LPU83_3744 (Family 1 extracellular solute-binding protein) in Rhizobium favelukesii

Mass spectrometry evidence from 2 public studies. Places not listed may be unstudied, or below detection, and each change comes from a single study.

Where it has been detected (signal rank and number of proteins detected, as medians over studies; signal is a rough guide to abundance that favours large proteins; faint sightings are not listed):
cultured cells — #1600 of 3300 (1 study)

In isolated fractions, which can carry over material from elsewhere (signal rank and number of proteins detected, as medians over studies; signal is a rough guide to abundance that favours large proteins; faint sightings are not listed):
cultured cells, cytosol — #120 of 1800 (1 study)
cultured cells, culture medium — #240 of 1000 (1 study)

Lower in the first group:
acid stress (pH 4.6) vs neutral pH 7 [cytosolic protein fraction of Rhizobium favelukesii LPU83 cultures]: 4.6-fold (n=3)